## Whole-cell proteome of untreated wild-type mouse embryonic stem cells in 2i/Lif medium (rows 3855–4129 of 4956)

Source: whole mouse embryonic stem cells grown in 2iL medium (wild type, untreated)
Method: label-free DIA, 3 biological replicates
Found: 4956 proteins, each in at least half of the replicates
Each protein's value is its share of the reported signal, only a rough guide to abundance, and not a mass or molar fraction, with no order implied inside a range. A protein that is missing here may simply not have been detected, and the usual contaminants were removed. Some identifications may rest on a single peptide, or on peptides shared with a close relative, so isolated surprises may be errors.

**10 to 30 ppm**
{"gene_name": "Abl2", "name": "Tyrosine-protein kinase ABL2"}
{"gene_name": "Acot2", "name": "Acyl-coenzyme A thioesterase 2, mitochondrial"}
{"gene_name": "Actr8", "name": "Actin-related protein 8"}
{"gene_name": "Adk", "name": "Adenosine kinase"}
{"gene_name": "Ado", "name": "2-aminoethanethiol dioxygenase"}
{"gene_name": "Ahctf1", "name": "Protein ELYS"}
{"gene_name": "Aldh1a7/Aldh1a1", "name": "Aldehyde dehydrogenase, cytosolic 1"}
{"gene_name": "Amph", "name": "Amphiphysin"}
{"gene_name": "Apc", "name": "Adenomatous polyposis coli protein"}
{"gene_name": "Aplf", "name": "Aprataxin and PNK-like factor"}
{"gene_name": "Apmap", "name": "Adipocyte plasma membrane-associated protein"}
{"gene_name": "Apoe", "name": "Apolipoprotein E"}
{"gene_name": "Arhgap35", "name": "Rho GTPase-activating protein 35"}
{"gene_name": "Arhgef12", "name": "Rho guanine nucleotide exchange factor 12"}
{"gene_name": "Arl6", "name": "ADP-ribosylation factor-like protein 6"}
{"gene_name": "Armt1", "name": "Damage-control phosphatase ARMT1"}
{"gene_name": "As3mt", "name": "Arsenite methyltransferase"}
{"gene_name": "Asap1", "name": "Arf-GAP with SH3 domain, ANK repeat and PH domain-containing protein 1"}
{"gene_name": "Atf7ip", "name": "Activating transcription factor 7-interacting protein 1"}
{"gene_name": "Atg16l1", "name": "Autophagy-related protein 16-1"}
{"gene_name": "Atl3", "name": "Atlastin-3"}
{"gene_name": "Atm", "name": "Serine-protein kinase ATM"}
{"gene_name": "Atp6ap2", "name": "Renin receptor"}
{"gene_name": "Bap1", "name": "Ubiquitin carboxyl-terminal hydrolase BAP1"}
{"gene_name": "Basp1", "name": "Brain acid soluble protein 1"}
{"gene_name": "Bcr", "name": "Breakpoint cluster region protein"}
{"gene_name": "Bloc1s1", "name": "Biogenesis of lysosome-related organelles complex 1 subunit 1"}
{"gene_name": "Bpnt2", "name": "Golgi-resident adenosine 3',5'-bisphosphate 3'-phosphatase"}
{"gene_name": "Bsdc1", "name": "BSD domain-containing protein 1"}
{"gene_name": "Bud23", "name": "18S rRNA (guanine-N(7))-methyltransferase"}
{"gene_name": "Ca8", "name": "Carbonic anhydrase-related protein"}
{"gene_name": "Capn5", "name": "Calpain-5"}
{"gene_name": "Cars2", "name": "Probable cysteine--tRNA ligase, mitochondrial"}
{"gene_name": "Ccdc77", "name": "Coiled-coil domain-containing protein 77"}
{"gene_name": "Ccnk", "name": "Cyclin-K"}
{"gene_name": "Ccz1", "name": "Vacuolar fusion protein CCZ1 homolog"}
{"gene_name": "Cdc5lrt1", "name": "Cell division cycle 5-like protein"}
{"gene_name": "Cenpf", "name": "Centromere protein F"}
{"gene_name": "Cenpq", "name": "Centromere protein Q"}
{"gene_name": "Cep44", "name": "Centrosomal protein of 44 kDa"}
{"gene_name": "Cers5", "name": "Ceramide synthase 5"}
{"gene_name": "Cfap36", "name": "Cilia- and flagella-associated protein 36"}
{"gene_name": "Chaf1a", "name": "Chromatin assembly factor 1 subunit A"}
{"gene_name": "Chd1l", "name": "Chromodomain-helicase-DNA-binding protein 1-like"}
{"gene_name": "Ciao1", "name": "Probable cytosolic iron-sulfur protein assembly protein CIAO1"}
{"gene_name": "Clgn", "name": "Calmegin"}
{"gene_name": "Cog1", "name": "Conserved oligomeric Golgi complex subunit 1"}
{"gene_name": "Commd1", "name": "COMM domain-containing protein 1"}
{"gene_name": "Commd7", "name": "COMM domain-containing protein 7"}
{"gene_name": "Cops7b", "name": "COP9 signalosome complex subunit 7b"}
{"gene_name": "Creb1", "name": "Cyclic AMP-responsive element-binding protein 1"}
{"gene_name": "Crmp1", "name": "Dihydropyrimidinase-related protein 1"}
{"gene_name": "Crxos", "name": "Homeobox protein Crxos"}
{"gene_name": "Ctsl", "name": "Procathepsin L"}
{"gene_name": "Cux1", "name": "Homeobox protein cut-like 1"}
{"gene_name": "Cwf19l1", "name": "CWF19-like protein 1"}
{"gene_name": "Dag1", "name": "Dystroglycan 1"}
{"gene_name": "Dcaf15", "name": "DDB1- and CUL4-associated factor 15"}
{"gene_name": "Dck", "name": "Deoxycytidine kinase"}
{"gene_name": "Dclre1c", "name": "Protein artemis"}
{"gene_name": "Dctn2", "name": "Dynactin subunit 2"}
{"gene_name": "Dctn4", "name": "Dynactin subunit 4"}
{"gene_name": "Ddrgk1", "name": "DDRGK domain-containing protein 1"}
{"gene_name": "Ddx31", "name": "ATP-dependent DNA helicase DDX31"}
{"gene_name": "Ddx59", "name": "Probable ATP-dependent RNA helicase DDX59"}
{"gene_name": "Dgcr8", "name": "Microprocessor complex subunit DGCR8"}
{"gene_name": "Dhcr7", "name": "7-dehydrocholesterol reductase"}
{"gene_name": "Dmd", "name": "Dystrophin"}
{"gene_name": "Dnajb12", "name": "DnaJ homolog subfamily B member 12"}
{"gene_name": "Dnajc15", "name": "DnaJ homolog subfamily C member 15"}
{"gene_name": "Dsg2", "name": "Desmoglein-2"}
{"gene_name": "Ecsit", "name": "Evolutionarily conserved signaling intermediate in Toll pathway, mitochondrial"}
{"gene_name": "Eea1", "name": "Early endosome antigen 1"}
{"gene_name": "Elf2", "name": "ETS-related transcription factor Elf-2"}
{"gene_name": "Emsy", "name": "BRCA2-interacting transcriptional repressor EMSY"}
{"gene_name": "Ep400", "name": "E1A-binding protein p400"}
{"gene_name": "Eppk1", "name": "Epiplakin"}
{"gene_name": "Eps8l2", "name": "Epidermal growth factor receptor kinase substrate 8-like protein 2"}
{"gene_name": "Ercc4", "name": "DNA repair endonuclease XPF"}
{"gene_name": "Etfdh", "name": "Electron transfer flavoprotein-ubiquinone oxidoreductase, mitochondrial"}
{"gene_name": "Fam234a", "name": "Protein FAM234A"}
{"gene_name": "Fam3a", "name": "Protein FAM3A"}
{"gene_name": "Fbxl18", "name": "F-box and leucine-rich repeat protein 18"}
{"gene_name": "Fbxl20", "name": "F-box/LRR-repeat protein 20"}
{"gene_name": "Fdx1", "name": "Adrenodoxin, mitochondrial"}
{"gene_name": "Fgf4", "name": "Fibroblast growth factor 4"}
{"gene_name": "Fgfr1", "name": "Fibroblast growth factor receptor 1"}
{"gene_name": "Fkbp15", "name": "FK506-binding protein 15"}
{"gene_name": "Fnbp1l", "name": "Formin-binding protein 1-like"}
{"gene_name": "Ftsj1", "name": "tRNA (cytidine(32)/guanosine(34)-2'-O)-methyltransferase"}
{"gene_name": "Gadd45gip1", "name": "Large ribosomal subunit protein mL64"}
{"gene_name": "Garre1", "name": "Granule associated Rac and RHOG effector 1"}
{"gene_name": "Gclc", "name": "Glutamate--cysteine ligase catalytic subunit"}
{"gene_name": "Gemin2", "name": "Gem-associated protein 2"}
{"gene_name": "Gen1", "name": "Flap endonuclease GEN homolog 1"}
{"gene_name": "Gfer", "name": "FAD-linked sulfhydryl oxidase ALR"}
{"gene_name": "Gga3", "name": "ADP-ribosylation factor-binding protein GGA3"}
{"gene_name": "Ggt1", "name": "Glutathione hydrolase 1 proenzyme"}
{"gene_name": "Gins1", "name": "DNA replication complex GINS protein PSF1"}
{"gene_name": "Gm2a", "name": "Ganglioside GM2 activator"}
{"gene_name": "Gmeb1", "name": "Glucocorticoid modulatory element-binding protein 1"}
{"gene_name": "Golga7", "name": "Golgin subfamily A member 7"}
{"gene_name": "Gorasp2", "name": "Golgi reassembly-stacking protein 2"}
{"gene_name": "Gtf2h4", "name": "General transcription factor IIH subunit 4"}
{"gene_name": "H6pd", "name": "GDH/6PGL endoplasmic bifunctional protein"}
{"gene_name": "Hax1", "name": "HCLS1-associated protein X-1"}
{"gene_name": "Hccs", "name": "Holocytochrome c-type synthase"}
{"gene_name": "Hectd3", "name": "E3 ubiquitin-protein ligase HECTD3"}
{"gene_name": "Hexa", "name": "Beta-hexosaminidase subunit alpha"}
{"gene_name": "Hs2st1", "name": "Heparan sulfate 2-O-sulfotransferase 1"}
{"gene_name": "Iap", "name": "IgE-binding protein"}
{"gene_name": "Ice2", "name": "Little elongation complex subunit 2"}
{"gene_name": "Ifi35", "name": "Interferon-induced 35 kDa protein homolog"}
{"gene_name": "Ift22", "name": "Intraflagellar transport protein 22 homolog"}
{"gene_name": "Isg20l2", "name": "Interferon-stimulated 20 kDa exonuclease-like 2"}
{"gene_name": "Kansl2", "name": "KAT8 regulatory NSL complex subunit 2"}
{"gene_name": "Kazn", "name": "Kazrin"}
{"gene_name": "Kbtbd11", "name": "Kelch repeat and BTB domain-containing protein 11"}
{"gene_name": "Kdm4a", "name": "Lysine-specific demethylase 4A"}
{"gene_name": "Khdrbs3", "name": "KH domain-containing, RNA-binding, signal transduction-associated protein 3"}
{"gene_name": "Lama1", "name": "Laminin subunit alpha-1"}
{"gene_name": "Lamtor1", "name": "Ragulator complex protein LAMTOR1"}
{"gene_name": "Lancl2", "name": "LanC-like protein 2"}
{"gene_name": "Lclat1", "name": "Lysocardiolipin acyltransferase 1"}
{"gene_name": "Letm1", "name": "Mitochondrial proton/calcium exchanger protein"}
{"gene_name": "Lias", "name": "Lipoyl synthase, mitochondrial"}
{"gene_name": "Lipe", "name": "Hormone-sensitive lipase"}
{"gene_name": "Lnpk", "name": "Endoplasmic reticulum junction formation protein lunapark"}
{"gene_name": "Lpcat3", "name": "Lysophospholipid acyltransferase 5"}
{"gene_name": "Lrba", "name": "Lipopolysaccharide-responsive and beige-like anchor protein"}
{"gene_name": "Map1a", "name": "Microtubule-associated protein 1A"}
{"gene_name": "Map4k1", "name": "Mitogen-activated protein kinase kinase kinase kinase 1"}
{"gene_name": "Map7d1", "name": "MAP7 domain-containing protein 1"}
{"gene_name": "Mccc2", "name": "Methylcrotonoyl-CoA carboxylase beta chain, mitochondrial"}
{"gene_name": "Mcrip2", "name": "MAPK regulated corepressor interacting protein 2"}
{"gene_name": "Med22", "name": "Mediator of RNA polymerase II transcription subunit 22"}
{"gene_name": "Med25", "name": "Mediator of RNA polymerase II transcription subunit 25"}
{"gene_name": "Mettl13", "name": "eEF1A lysine and N-terminal methyltransferase"}
{"gene_name": "Mettl3", "name": "N(6)-adenosine-methyltransferase catalytic subunit METTL3"}
{"gene_name": "Mettl9", "name": "Protein-L-histidine N-pros-methyltransferase"}
{"gene_name": "Mfsd1", "name": "Lysosomal dipeptide transporter MFSD1"}
{"gene_name": "Mgat2", "name": "Alpha-1,6-mannosyl-glycoprotein 2-beta-N-acetylglucosaminyltransferase"}
{"gene_name": "Mpg", "name": "DNA-3-methyladenine glycosylase"}
{"gene_name": "Mpi", "name": "Mannose-6-phosphate isomerase"}
{"gene_name": "Mprip", "name": "Myosin phosphatase Rho-interacting protein"}
{"gene_name": "Mrpl14", "name": "Large ribosomal subunit protein uL14m"}
{"gene_name": "Msantd2", "name": "Myb/SANT-like DNA-binding domain-containing protein 2"}
{"gene_name": "Mtfr1l", "name": "Mitochondrial fission regulator 1-like"}
{"gene_name": "Mto1", "name": "5-taurinomethyluridine-[tRNA] synthase subunit MTO1, mitochondrial"}
{"gene_name": "Mybl2", "name": "Myb-related protein B"}
{"gene_name": "Myo19", "name": "Unconventional myosin-XIX"}
{"gene_name": "N4bp1", "name": "NEDD4-binding protein 1"}
{"gene_name": "Naalad2", "name": "N-acetylated-alpha-linked acidic dipeptidase 2"}
{"gene_name": "Naxd", "name": "ATP-dependent (S)-NAD(P)H-hydrate dehydratase"}
{"gene_name": "Nbas", "name": "Neuroblastoma amplified sequence"}
{"gene_name": "Nde1", "name": "Nuclear distribution protein nudE homolog 1"}
{"gene_name": "Ndufa1", "name": "NADH dehydrogenase [ubiquinone] 1 alpha subcomplex subunit 1"}
{"gene_name": "Ndufa5", "name": "NADH dehydrogenase [ubiquinone] 1 alpha subcomplex subunit 5"}
{"gene_name": "Necap2", "name": "Adaptin ear-binding coat-associated protein 2"}
{"gene_name": "Neurl4", "name": "Neuralized-like protein 4"}
{"gene_name": "Nfkbib", "name": "NF-kappa-B inhibitor beta"}
{"gene_name": "Nfs1", "name": "Cysteine desulfurase"}
{"gene_name": "Nipsnap3b", "name": "Protein NipSnap homolog 3B"}
{"gene_name": "Nkap", "name": "NF-kappa-B-activating protein"}
{"gene_name": "Nme4", "name": "Nucleoside diphosphate kinase, mitochondrial"}
{"gene_name": "Nol12", "name": "Nucleolar protein 12"}
{"gene_name": "Nol7", "name": "U3 small nucleolar RNA-associated protein NOL7"}
{"gene_name": "Nras", "name": "GTPase NRas"}
{"gene_name": "Nrde2", "name": "Nuclear exosome regulator NRDE2"}
{"gene_name": "Ntpcr", "name": "Cancer-related nucleoside-triphosphatase homolog"}
{"gene_name": "Nxn", "name": "Nucleoredoxin"}
{"gene_name": "Nynrin", "name": "Protein NYNRIN"}
{"gene_name": "Ogfr", "name": "Opioid growth factor receptor"}
{"gene_name": "Osbp", "name": "Oxysterol-binding protein 1"}
{"gene_name": "Pan2", "name": "PAN2-PAN3 deadenylation complex catalytic subunit Pan2"}
{"gene_name": "Papolg", "name": "Poly(A) polymerase gamma"}
{"gene_name": "Papss1", "name": "Bifunctional 3'-phosphoadenosine 5'-phosphosulfate synthase 1"}
{"gene_name": "Pcyox1", "name": "Prenylcysteine oxidase 1"}
{"gene_name": "Pdpk1", "name": "3-phosphoinositide-dependent protein kinase 1"}
{"gene_name": "Pex10", "name": "Peroxisome biogenesis factor 10"}
{"gene_name": "Pex3", "name": "Peroxisomal biogenesis factor 3"}
{"gene_name": "Pex6", "name": "Peroxisomal ATPase PEX6"}
{"gene_name": "Pgk2", "name": "Phosphoglycerate kinase 2"}
{"gene_name": "Phtf1", "name": "Protein PHTF1"}
{"gene_name": "Pi4k2a", "name": "Phosphatidylinositol 4-kinase type 2-alpha"}
{"gene_name": "Pik3c2a", "name": "Phosphatidylinositol 4-phosphate 3-kinase C2 domain-containing subunit alpha"}
{"gene_name": "Pip4p2", "name": "Type 2 phosphatidylinositol 4,5-bisphosphate 4-phosphatase"}
{"gene_name": "Plcb3", "name": "1-phosphatidylinositol 4,5-bisphosphate phosphodiesterase beta-3"}
{"gene_name": "Plekha5", "name": "Pleckstrin homology domain containing, family A member 5"}
{"gene_name": "Plekha8", "name": "Pleckstrin homology domain-containing family A member 8"}
{"gene_name": "Plod2", "name": "Procollagen-lysine,2-oxoglutarate 5-dioxygenase 2"}
{"gene_name": "Plscr1", "name": "Phospholipid scramblase 1"}
{"gene_name": "Polr1f", "name": "DNA-directed RNA polymerase I subunit RPA43"}
{"gene_name": "Pomt1", "name": "Protein O-mannosyl-transferase 1"}
{"gene_name": "Ppp1r13l", "name": "RelA-associated inhibitor"}
{"gene_name": "Ppp4r3b", "name": "Serine/threonine-protein phosphatase 4 regulatory subunit 3B"}
{"gene_name": "Prcp", "name": "Lysosomal Pro-X carboxypeptidase"}
{"gene_name": "Prepl", "name": "Prolyl endopeptidase-like"}
{"gene_name": "Prpf38b", "name": "Pre-mRNA-splicing factor 38B"}
{"gene_name": "Prpf39", "name": "Pre-mRNA-processing factor 39"}
{"gene_name": "Prr11", "name": "Proline-rich protein 11"}
{"gene_name": "Ptpn12", "name": "Tyrosine-protein phosphatase non-receptor type 12"}
{"gene_name": "Q5XFZ0", "name": "UPF0711 protein C18orf21 homolog"}
{"gene_name": "R3hcc1", "name": "R3H and coiled-coil domain-containing protein 1"}
{"gene_name": "Rab8a", "name": "Ras-related protein Rab-8A"}
{"gene_name": "Rae1", "name": "mRNA export factor"}
{"gene_name": "Rb1cc1", "name": "RB1-inducible coiled-coil protein 1"}
{"gene_name": "Rbm15b", "name": "Putative RNA-binding protein 15B"}
{"gene_name": "Rbm22", "name": "Pre-mRNA-splicing factor RBM22"}
{"gene_name": "Rbm33", "name": "RNA-binding protein 33"}
{"gene_name": "Rbms2", "name": "RNA-binding motif, single-stranded-interacting protein 2"}
{"gene_name": "Rhox2c", "name": "Reproductive homeobox 2C"}
{"gene_name": "Rimoc1", "name": "RAB7A-interacting MON1-CCZ1 complex subunit 1"}
{"gene_name": "Ripk1", "name": "Receptor-interacting serine/threonine-protein kinase 1"}
{"gene_name": "Rmdn3", "name": "Regulator of microtubule dynamics protein 3"}
{"gene_name": "Rmnd5a", "name": "E3 ubiquitin-protein ligase RMND5A"}
{"gene_name": "Rnf113a2", "name": "Ring finger protein 113A2"}
{"gene_name": "Rnf138", "name": "E3 ubiquitin-protein ligase RNF138"}
{"gene_name": "Rnf25", "name": "E3 ubiquitin-protein ligase RNF25"}
{"gene_name": "Rpusd2", "name": "Pseudouridylate synthase RPUSD2"}
{"gene_name": "Rufy2", "name": "RUN and FYVE domain-containing protein 2"}
{"gene_name": "S100pbp", "name": "S100P-binding protein"}
{"gene_name": "Sall1", "name": "Sal-like protein 1"}
{"gene_name": "Sap18", "name": "Histone deacetylase complex subunit SAP18"}
{"gene_name": "Sash1", "name": "SAM and SH3 domain-containing protein 1"}
{"gene_name": "Scfd2", "name": "Sec1 family domain-containing protein 2"}
{"gene_name": "Sdf2l1", "name": "Stromal cell-derived factor 2-like protein 1"}
{"gene_name": "Sdhaf2", "name": "Succinate dehydrogenase assembly factor 2, mitochondrial"}
{"gene_name": "Sfswap", "name": "Splicing factor, suppressor of white-apricot homolog"}
{"gene_name": "Slc12a9", "name": "Solute carrier family 12 member 9"}
{"gene_name": "Slc27a3", "name": "Long-chain fatty acid transport protein 3"}
{"gene_name": "Slc30a5", "name": "Proton-coupled zinc antiporter SLC30A5"}
{"gene_name": "Slc35a4", "name": ""}
{"gene_name": "Slc4a7", "name": "Sodium bicarbonate cotransporter 3"}
{"gene_name": "Smim26", "name": "Gene model 561, (NCBI)"}
{"gene_name": "Smtn", "name": "Smoothelin"}
{"gene_name": "Smyd3", "name": "Histone-lysine N-methyltransferase SMYD3"}
{"gene_name": "Snx12", "name": "Sorting nexin-12"}
{"gene_name": "Snx30", "name": "Sorting nexin-30"}
{"gene_name": "Sorl1", "name": "Sortilin-related receptor"}
{"gene_name": "Sypl1", "name": "Synaptophysin-like protein 1"}
{"gene_name": "Tada3", "name": "Transcriptional adapter 3"}
{"gene_name": "Taf10", "name": "Transcription initiation factor TFIID subunit 10"}
{"gene_name": "Timm29", "name": "Mitochondrial import inner membrane translocase subunit Tim29"}
{"gene_name": "Timmdc1", "name": "Complex I assembly factor TIMMDC1, mitochondrial"}
{"gene_name": "Tm9sf1", "name": "Transmembrane 9 superfamily member 1"}
{"gene_name": "Tmem109", "name": "Voltage-gated monoatomic cation channel TMEM109"}
{"gene_name": "Tmem201", "name": "Transmembrane protein 201"}
{"gene_name": "Tnrc6b", "name": "Trinucleotide repeat-containing gene 6B protein"}
{"gene_name": "Topors", "name": "E3 ubiquitin-protein ligase Topors"}
{"gene_name": "Tra2b", "name": "Transformer-2 protein homolog beta"}
{"gene_name": "Ttc9c", "name": "Tetratricopeptide repeat protein 9C"}
{"gene_name": "Tyw1", "name": "S-adenosyl-L-methionine-dependent tRNA 4-demethylwyosine synthase TYW1"}
{"gene_name": "Uchl3", "name": "Ubiquitin carboxyl-terminal hydrolase isozyme L3"}
{"gene_name": "Uck1", "name": "Uridine-cytidine kinase 1"}
{"gene_name": "Uevld", "name": "Ubiquitin-conjugating enzyme E2 variant 3"}
{"gene_name": "Upf3a", "name": "UPF3 regulator of nonsense transcripts homolog A (Yeast)"}
{"gene_name": "Uqcc1", "name": "Ubiquinol-cytochrome c reductase complex assembly factor 1"}
{"gene_name": "Usp22", "name": "Ubiquitin carboxyl-terminal hydrolase 22"}
{"gene_name": "Usp4", "name": "Ubiquitin carboxyl-terminal hydrolase 4"}
{"gene_name": "Usp45", "name": "Ubiquitin carboxyl-terminal hydrolase 45"}
{"gene_name": "Vps50", "name": "Syndetin"}
{"gene_name": "Vps53", "name": "Vacuolar protein sorting-associated protein 53 homolog"}
{"gene_name": "Wdfy1", "name": "WD repeat and FYVE domain-containing protein 1"}
{"gene_name": "Zbtb21", "name": "Zinc finger and BTB domain containing 21"}
{"gene_name": "Zc3h13", "name": "Zinc finger CCCH domain-containing protein 13"}
{"gene_name": "Zc3h8", "name": "Zinc finger CCCH domain-containing protein 8"}
{"gene_name": "Zc3hav1l", "name": "Zinc finger CCCH-type antiviral protein 1-like"}
{"gene_name": "Zdhhc13", "name": "Palmitoyltransferase ZDHHC13"}
{"gene_name": "Zfp217", "name": "Zinc finger protein 217"}
{"gene_name": "Zfp617", "name": "Zfp617 protein"}
{"gene_name": "Zfp62", "name": "Zinc finger protein 62"}
{"gene_name": "Znf568", "name": "Zinc finger protein 568"}
{"gene_name": "Znf654", "name": "Zinc finger protein 654"}
{"gene_name": "Znfx1", "name": "NFX1-type zinc finger-containing protein 1"}